## EMG1, EMG1 N1-specific pseudouridine methyltransferase in Sus scrofa

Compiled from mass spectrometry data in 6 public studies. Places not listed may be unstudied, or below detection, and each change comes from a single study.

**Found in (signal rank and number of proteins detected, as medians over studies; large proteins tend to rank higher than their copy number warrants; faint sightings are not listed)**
pancreatic ductal organoids — no. 2100 of 8300 (1 study)
pancreas — no. 2400 of 6500 (2 studies, 1700 to 3100)
liver — no. 3300 of 5600 (1 study)
lung — no. 3800 of 6100 (1 study)
anterior pituitary cells — no. 4500 of 6400 (1 study)